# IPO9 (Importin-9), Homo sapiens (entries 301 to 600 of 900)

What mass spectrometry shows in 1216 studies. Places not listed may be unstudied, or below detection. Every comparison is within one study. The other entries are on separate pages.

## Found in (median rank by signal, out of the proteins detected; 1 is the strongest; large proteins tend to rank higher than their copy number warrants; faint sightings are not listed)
- SK-N-SH cells	#970 of 3300 (1 study)
- cortical plate	#860 of 2600 (1 study)
- 143B cells	#1100 of 4500 (1 study)
- entorhinal cortex	#1200 of 4800 (1 study)
- U251 cells	#1300 of 5400 (3 studies, 530 to 2400)
- 1321N1 cells	#1800 of 11000 (1 study)
- THP-1 cells	#1200 of 4600 (18 studies, middle half 950 to 1700)
- HFFF-TERT fibroblasts	#1400 of 6900 (2 studies)
- olfactory neuroepithelial cells	#920 of 2900 (1 study)
- HEK293 cells	#1300 of 5900 (49 studies, middle half 940 to 1800)
- H441 cells	#1500 of 7700 (2 studies, 1300 to 1700)
- HaCaT cells	#1300 of 5800 (5 studies, 1000 to 1600)
- CA1 region of hippocampus	#1300 of 5300 (1 study)
- colon cancer cells	#1300 of 6100 (1 study)
- articular chondrocytes	#1500 of 7200 (1 study)
- U937 cells	#1300 of 5400 (6 studies, 1000 to 1600)
- H1792 cells	#930 of 2900 (1 study)
- medial ganglionic eminence	#480 of 760 (1 study)
- gastric cancer cell lines	#1500 of 7500 (1 study)
- Huh7 cells	#1400 of 7000 (12 studies, middle half 1200 to 1900)
- WaGa cells (Homo sapiens with Merkel cell polyomavirus)	#1100 of 4200 (1 study)
- MCF7 and T47D cells	#1500 of 7400 (1 study)
- stem cell-derived cardiomyocyte aggregates	#1100 of 4000 (1 study)
- Tig120 fibroblasts	#1000 of 3500 (1 study)
- vertebra bone marrow	#1300 of 5400 (1 study)
- MV4-11 cells	#1400 of 6300 (6 studies, 1100 to 2400)
- pericytes (Homo sapiens with Severe acute respiratory syndrome coronavirus 2)	#1400 of 6500 (1 study)
- MNT-1 cells	#1300 of 5800 (2 studies, 700 to 2000)
- HFF-1 cells	#1300 of 5400 (3 studies, 810 to 1400)
- brain organoids (Homo sapiens with Oropouche virus)	#1300 of 5200 (1 study)
- Jurkat cells	#1400 of 6300 (16 studies, middle half 1100 to 1800)
- H4 cells	#1300 of 5100 (1 study)
- SNU-387 cells	#1400 of 6300 (2 studies, 1000 to 1800)
- SNU-475 cells	#570 of 1000 (1 study)
- K562 cells	#1400 of 5900 (23 studies, middle half 1100 to 1800)
- HPAC cells	#870 of 2400 (3 studies, 410 to 1200)
- MDA-MB-231 cells	#1100 of 4200 (37 studies, middle half 840 to 1600)
- NCI-H1975 cells	#1300 of 5500 (2 studies, 960 to 1700)
- epidermis of skin equivalent	#1100 of 3700 (1 study)
- BLM cells	#1600 of 7700 (1 study)
- DLD-1 cells	#1200 of 4200 (8 studies, middle half 1100 to 1500)
- glioblastoma stem cells	#1000 of 3400 (1 study)
- Calu-3 cells	#1600 of 7400 (2 studies, 1500 to 1600)
- PL-21 cells	#1400 of 5700 (1 study)
- pancreatic stroma	#810 of 2000 (1 study)
- HT-1080 cells	#1300 of 5000 (5 studies, 840 to 2000)
- ME-1 cells	#1400 of 5800 (1 study)
- lateral ganglionic eminence	#500 of 770 (1 study)
- RKO cells	#1400 of 5600 (8 studies, middle half 1100 to 1500)
- SiHa cells (Homo sapiens with Human papillomavirus type 16)	#1100 of 3900 (1 study)
- UM-UC-3 cells	#1200 of 4100 (2 studies, 820 to 1500)
- HFFF-TERT fibroblasts (Homo sapiens with Human betaherpesvirus 5)	#1500 of 7000 (2 studies, 1200 to 1800)
- T-REx-293 cells	#1500 of 7100 (2 studies, 1300 to 1800)
- SGBS preadipocytes	#940 of 2600 (1 study)
- cancer-associated fibroblasts	#1500 of 6700 (2 studies, 1300 to 1700)
- stem cell-derived cerebral organoids	#1400 of 5600 (1 study)
- NCI-H838 cells	#1000 of 3100 (1 study)
- pluripotent stem cells	#1400 of 5600 (1 study)
- synovial membrane	#1600 of 7000 (1 study)
- coronary artery endothelial cells	#1200 of 3900 (2 studies, 1100 to 1200)
- OVCAR-8 cells	#1500 of 6000 (3 studies, 480 to 1900)
- TEX cells	#1600 of 6800 (1 study)
- dermal fibroblasts	#1400 of 5700 (9 studies, middle half 1200 to 1500)
- testis	#1400 of 5700 (1 study)
- SW480 and SW620 cells	#1200 of 3700 (1 study)
- dental pulp stem cells	#1300 of 4400 (1 study)
- HFFF2 cells (Homo sapiens with Human betaherpesvirus 5)	#1600 of 6800 (1 study)
- A549-ACE2 cells (Homo sapiens with Severe acute respiratory syndrome coronavirus 2)	#1400 of 5700 (3 studies, 960 to 1700)
- differentiated neurons	#1100 of 3200 (1 study)
- pancreatic stellate cells	#1200 of 4200 (1 study)
- organotypic epidermis	#1600 of 6700 (1 study)
- LNCaP cells	#1400 of 5000 (8 studies, middle half 1100 to 1700)
- T-ALL cells	#1700 of 7500 (1 study)
- SK-HEP-1 cells	#1200 of 3600 (1 study)
- HMy2.C1R cells	#1700 of 7700 (1 study)
- KYSE-270 cells	#1800 of 8300 (1 study)
- differentiated SH-SY5Y cells	#710 of 1300 (1 study)
- ES-2 cells	#1400 of 4800 (1 study)
- PLB-985 cells	#1500 of 5900 (1 study)
- MOLM-13 cells	#1400 of 4800 (4 studies, 1200 to 1800)
- ACHN cells	#1200 of 3400 (1 study)
- iPSC-derived astrocytes	#1600 of 6800 (4 studies, 1300 to 2600)
- HFE cells	#810 of 1700 (1 study)
- DKFZ-BT40 cells	#1500 of 5600 (1 study)
- renal proximal tubular epithelial cells (Homo sapiens with BK polyomavirus)	#1700 of 7500 (1 study)
- podocytes	#1000 of 2700 (2 studies, 580 to 1500)
- T2 cells	#1400 of 4700 (1 study)
- A549-ACE2 cells	#1500 of 5700 (3 studies, 940 to 1600)
- PL45 cells	#1000 of 2500 (1 study)
- OE33 cells	#1400 of 4600 (2 studies, 950 to 1800)
- breast cell lines	#980 of 2300 (1 study)
- lung tumor	#1400 of 4700 (5 studies, 1000 to 4900)
- RD cells (Homo sapiens with Enterovirus A71)	#1000 of 2600 (1 study)
- hepatic progenitor cells	#1200 of 3400 (1 study)
- breast	#1600 of 5900 (3 studies, 1100 to 2400)
- HepG2 cells	#1600 of 6000 (20 studies, middle half 1100 to 2000)
- SQ20B cells	#1200 of 3200 (1 study)
- trophectoderm stem cells	#1100 of 3000 (1 study)
- urothelial tumoroids	#1300 of 3800 (1 study)
- HSMM-C3 cells	#1300 of 4100 (1 study)
- blood platelets	#1200 of 3200 (3 studies, 500 to 1200)
- prostate cancer cells	#1900 of 8400 (2 studies, 1500 to 2300)
- HaCaT cells (Homo sapiens with Human alphaherpesvirus 1)	#1600 of 5800 (1 study)
- NCI-H2030 cells	#1600 of 5600 (2 studies, 1500 to 1600)
- fibroblasts (Homo sapiens with human cytomegalovirus)	#1700 of 6600 (1 study)
- A549 cells (Homo sapiens with Influenza A virus)	#1700 of 7100 (4 studies, 820 to 2300)
- metastatic pancreatic ductal adenocarcinoma tumor	#1700 of 7000 (1 study)
- A549-ACE2 cells (Homo sapiens with Severe acute respiratory syndrome-related coronavirus)	#1600 of 5700 (1 study)
- paraganglioma	#1200 of 3500 (1 study)
- MO3.13 cells	#1200 of 3200 (1 study)
- lung microvascular endothelial cells	#1400 of 4600 (1 study)
- HK-2 cells	#1400 of 4600 (2 studies, 880 to 2000)
- diffuse intrinsic pontine glioma cells	#1100 of 2600 (1 study)
- 2102Ep cells	#1200 of 3200 (1 study)
- NIH:OVCAR-3 cells	#1500 of 4900 (1 study)
- RPTEC/TERT1 cells	#1200 of 3300 (2 studies, 1100 to 1300)
- cytotrophoblast progenitor cells	#1100 of 2900 (1 study)
- hCMEC/D3 cells	#1600 of 5500 (2 studies, 1400 to 1800)
- renal proximal tubular epithelial cells	#1900 of 7500 (1 study)
- iPSC-derived endothelial cells	#1800 of 6700 (1 study)
- BJ fibroblasts	#1100 of 2500 (1 study)
- HD-MB03 cells	#1400 of 4300 (2 studies, 1200 to 1600)
- infected red blood cells (Plasmodium falciparum with Homo sapiens)	#940 of 1900 (1 study)
- MKN cells	#1000 of 2200 (1 study)
- RMG-1 cells	#1100 of 2500 (1 study)
- NB4 cells	#1500 of 4900 (2 studies, 1400 to 1600)
- BxPC-3 cells	#1300 of 3300 (3 studies, 1100 to 1300)
- pancreatic β-like cell spheroids	#1100 of 2400 (1 study)
- HFFF2 cells	#1800 of 6700 (1 study)
- THP-1 cells (Homo sapiens with Semliki Forest virus)	#1500 of 4900 (1 study)
- 786-O cells	#950 of 1900 (2 studies, 710 to 1200)
- pancreatic cancer cells	#1700 of 6300 (3 studies, 1400 to 2800)
- VCaP cells	#1700 of 6300 (2 studies, 1400 to 2000)
- Kasumi-1 cells	#1500 of 4500 (3 studies, 870 to 2000)
- VM-Cub-1 cells	#1100 of 2400 (1 study)
- NCI-H929 cells	#2000 of 8500 (1 study)
- colorectal cancer organoids	#1800 of 6200 (3 studies, 1200 to 1800)
- hematopoietic stem cells	#1300 of 3500 (1 study)
- HLE-B3 cells	#1500 of 4600 (1 study)
- DKFZ-BT66 cells	#1700 of 5700 (1 study)
- cortical neurons	#1000 of 2200 (1 study)
- QH cells	#1300 of 3500 (1 study)
- meibomian gland carcinoma cells	#1400 of 3800 (1 study)
- LOUCY cells	#1400 of 3600 (1 study)
- intervertebral disc	#840 of 1400 (1 study)
- iPSC-derived cardiomyocytes	#1500 of 4600 (8 studies, middle half 1300 to 1800)
- lung	#1600 of 5300 (6 studies, 990 to 3200)
- Capan-2 cells	#1100 of 2400 (3 studies, 800 to 1400)
- H1299 cells	#1900 of 7300 (3 studies, 1200 to 3300)
- brain	#1700 of 5700 (2 studies, 1200 to 2200)
- brain microvascular endothelial cells	#1600 of 4900 (5 studies, 870 to 2600)
- WPMY-1 cells	#1300 of 3100 (1 study)
- U-87 MG cells	#1600 of 5200 (4 studies, 550 to 2000)
- A549 cells (Homo sapiens with Severe acute respiratory syndrome coronavirus 2)	#1400 of 4100 (4 studies, 770 to 2800)
- SK-OV-3 cells	#1500 of 4400 (4 studies, 770 to 2100)
- HMEC-1 cells	#1300 of 3300 (1 study)
- CD34+ bone marrow cells	#1500 of 4100 (1 study)
- meninges	#1300 of 3100 (1 study)
- Caki-1 cells	#1100 of 2200 (3 studies, 630 to 1200)
- pancreatic tumor	#2100 of 8200 (2 studies, 1700 to 2500)
- CD4+ CAR-T cells	#1600 of 5100 (1 study)
- pelvis bone marrow	#1700 of 5500 (1 study)
- PC-3 cells	#1800 of 5800 (10 studies, middle half 1100 to 2100)
- prefrontal cortex	#2100 of 8500 (1 study)
- Hs 766T cells	#1100 of 2400 (2 studies, 850 to 1400)
- HPAF-II cells	#1400 of 3800 (2 studies, 1400 to 1500)
- Huh1 cells	#1800 of 5900 (2 studies, 760 to 2800)
- HCT-15 cells	#1700 of 5400 (1 study)
- MEG-01 cells	#2000 of 7300 (2 studies, 1100 to 2900)
- C-28/I2 cells	#1400 of 3800 (1 study)
- HFE145 cells	#1100 of 2400 (1 study)
- NCI-H292 cells	#1100 of 2000 (1 study)
- stem cell-derived islets	#1600 of 4700 (1 study)
- pancreatic neuroendocrine neoplasm	#2000 of 7000 (1 study)
- KM12SM cells	#1900 of 6700 (1 study)
- lung adenocarcinoma cells	#2000 of 7100 (2 studies, 1300 to 2700)
- skull	#1500 of 4200 (2 studies, 920 to 2200)
- tumor	#1900 of 6200 (1 study)
- AML cells	#1800 of 5800 (4 studies, 900 to 2700)
- platelets	#1400 of 3500 (4 studies, 1000 to 1800)
- ECRF24 cells	#1400 of 3300 (1 study)
- SEM cells	#2200 of 8100 (1 study)
- SU-DIPGXIII cells	#1200 of 2600 (1 study)
- intestinal organoid monolayers (Homo sapiens with microbial community)	#1900 of 6300 (1 study)
- imBMEP-A cells	#1400 of 3500 (1 study)
- SUIT-2 cells	#1200 of 2300 (2 studies, 980 to 1400)
- HCC1937 cells	#1600 of 4100 (1 study)
- MCF-7 cells	#1700 of 4600 (31 studies, middle half 1200 to 2000)
- LUHMES cells	#1700 of 4700 (2 studies)
- CD8+ CAR-T cells	#2000 of 6400 (1 study)
- proximal tubular epithelial cells	#2000 of 6400 (1 study)
- SW620 cells	#2000 of 6500 (5 studies, 1000 to 2200)
- Flp-In T-REx 293 cells	#2300 of 8300 (1 study)
- OVSAHO cells	#1700 of 5000 (1 study)
- Caki-2 cells	#1400 of 3300 (1 study)
- colon organoids	#1400 of 3300 (3 studies, 770 to 1800)
- kidney cortex	#2000 of 6200 (1 study)
- H460 cells	#1700 of 4800 (2 studies, 1600 to 1800)
- iPSC-derived macrophages	#1800 of 5300 (3 studies, 1800 to 3600)
- LPS141 cells	#2000 of 6600 (1 study)
- fibroblasts	#2100 of 6800 (5 studies, 1300 to 2200)
- HGEK-16 gingival keratinocytes (Homo sapiens with Aggregatibacter actinomycetemcomitans)	#1400 of 3300 (1 study)
- cerebellum	#1400 of 3100 (2 studies)
- limbal epithelial stem cells	#1600 of 4100 (1 study)
- pleura	#1900 of 5500 (1 study)
- CCRF-CEM cells	#1500 of 3600 (1 study)
- hepatic stellate cells	#2000 of 6400 (1 study)
- RPMI-8226 cells	#2000 of 6200 (2 studies)
- A431/CCKBR cells	#1500 of 3500 (1 study)
- SW480 cells	#2100 of 6900 (7 studies, 1100 to 3600)
- QBI-293 cells	#2100 of 7000 (1 study)
- HGEK-16 gingival keratinocytes	#1400 of 3100 (1 study)
- patient-derived tumoroids	#2100 of 6600 (1 study)
- iPSC-derived midbrain dopaminergic neurons	#2100 of 6800 (2 studies, 1800 to 2400)
- keratinocytes	#1600 of 4100 (6 studies, 1100 to 2200)
- SU.86.86 cells	#2300 of 7900 (1 study)
- monocyte-derived macrophages	#1900 of 5700 (7 studies, 1300 to 4100)
- HGEK-16 gingival keratinocytes (Homo sapiens with Aggregatibacter aphrophilus with Aggregatibacter actinomycetemcomitans)	#1500 of 3300 (1 study)
- H226 cells	#1400 of 3100 (1 study)
- Ramos cells	#1700 of 4500 (5 studies, 1200 to 2100)
- bone marrow plasma cells	#1800 of 4900 (2 studies, 1500 to 2200)
- kidney organoids	#1600 of 3800 (2 studies)
- breast tumor	#1600 of 3700 (6 studies, 570 to 2600)
- urothelial cells	#2300 of 7500 (1 study)
- Expi293F cells	#1500 of 3400 (1 study)
- CD4+ T cells	#2300 of 7700 (2 studies, 810 to 3800)
- KMS-34 cells	#1800 of 4700 (1 study)
- iPSC-derived microglia	#2100 of 6500 (3 studies, 1100 to 2200)
- PEER cells	#1500 of 3400 (1 study)
- transplanted colon organoids	#1800 of 4700 (1 study)
- CFPAC-1 cells	#1200 of 2200 (2 studies, 970 to 1500)
- HSB-2 cells	#1500 of 3300 (1 study)
- perirhinal cortex	#1800 of 4900 (1 study)
- urothelial tumor cells	#1600 of 3700 (1 study)
- NCH82 cells	#1300 of 2600 (1 study)
- adipose-derived stem cells	#1500 of 3100 (1 study)
- peripheral blood leukemia cells	#2000 of 5600 (3 studies, 1000 to 2500)
- colon goblet cells	#2200 of 6800 (1 study)
- mobilized peripheral blood CD34+ cells	#2400 of 8300 (1 study)
- ALL-SIL cells	#1500 of 3300 (1 study)
- iPSC-derived midbrain progenitor cells	#2200 of 6700 (1 study)
- HEL cells	#2000 of 5500 (1 study)
- high-grade glioma	#1600 of 3500 (2 studies, 910 to 2200)
- pancreatic cancer cell lines	#1600 of 3500 (1 study)
- colon	#1800 of 4400 (5 studies, 1300 to 2400)
- HPDE cells	#1300 of 2500 (1 study)
- activated CD4+ T cells	#1600 of 3400 (1 study)
- NCI-H23 cells	#2000 of 5400 (2 studies, 1600 to 2400)
- SK-MEL-28 cells	#2200 of 7000 (2 studies, 1900 to 2600)
- HGEK-16 gingival keratinocytes (Homo sapiens with Aggregatibacter aphrophilus)	#1600 of 3300 (1 study)
- kidney tubulointerstitium	#2200 of 6800 (1 study)
- KM12C cells	#2200 of 6800 (1 study)
- surgical drain fluid	#1100 of 1700 (1 study)
- substantia nigra	#2000 of 5200 (1 study)
- T cells	#1700 of 3700 (5 studies, 1300 to 2600)
- cerebral cortex	#2100 of 5500 (4 studies, 1800 to 3200)
- HBEC3-KT cells	#1900 of 4600 (1 study)
- microglia	#2400 of 7200 (1 study)
- cardiac organoids	#2000 of 5200 (2 studies)
- CaOV3 cells	#2000 of 5000 (1 study)
- PANC-1 and stellate cell co-culture	#1200 of 2000 (1 study)
- ReN-derived astrocytes	#1300 of 2300 (1 study)
- HCC827 cells	#1900 of 4500 (2 studies, 640 to 3100)
- macrophages	#1700 of 3600 (2 studies, 1600 to 1800)
- granulosa cells	#1800 of 4000 (4 studies, 1500 to 3600)
- NUGC cells	#1300 of 2200 (1 study)
- liver	#2000 of 4900 (15 studies, middle half 1700 to 2600)
- Hs 578T cells	#2100 of 5600 (2 studies)
- adrenal gland	#2300 of 6900 (2 studies)
- P12-ICHIKAWA cells	#1600 of 3300 (1 study)
- myoblasts	#1500 of 2700 (2 studies, 1100 to 1800)
- MDA-MB-415 cells	#1800 of 4000 (1 study)
- thyroid gland	#1800 of 4100 (2 studies)
- hippocampus	#2000 of 5000 (2 studies, 1200 to 2800)
- monocyte-derived mature dendritic cells (Homo sapiens with Human alphaherpesvirus 2)	#1800 of 3900 (1 study)
- LGG275 astrocytoma cells	#2100 of 5300 (1 study)
- urothelial cells (Homo sapiens with BK polyomavirus)	#2500 of 7500 (1 study)
- bile duct	#1900 of 4600 (1 study)
- skull bone marrow	#1900 of 4300 (1 study)
- SK-MEL-2 cells	#2300 of 6600 (1 study)
- hepatocyte-like cells	#1600 of 3300 (1 study)
- glioblastoma tumor	#1600 of 3100 (1 study)
- colon mucosa	#1800 of 3700 (4 studies, 1600 to 2700)
- olfactory bulb	#1500 of 2700 (1 study)
- SUP-T1 cells	#1500 of 2700 (2 studies, 1400 to 1600)
- jejunal mucosa	#2300 of 6400 (1 study)
- induced regulatory T cells	#1700 of 3500 (1 study)
- mature monocyte-derived dendritic cells	#1800 of 3800 (1 study)
- cardiac fibroblasts	#1400 of 2400 (1 study)
- CHLA-266 cells	#1500 of 2700 (1 study)
- RC-K8 cells	#2600 of 7800 (1 study)
- H1975 cells	#1600 of 3000 (1 study)
- AMO-1 cells	#2100 of 5300 (1 study)
- patient-derived glioblastoma cells	#1900 of 4100 (1 study)
- adrenal medulla	#1500 of 2400 (1 study)
- adipocytes	#1600 of 3000 (1 study)
- RCC4 cells	#2400 of 6300 (1 study)
- UMRC-2 cells	#1500 of 2400 (1 study)
- white matter	#2200 of 5200 (2 studies, 2000 to 2300)
- left ventricle	#2300 of 6200 (3 studies, 1500 to 3300)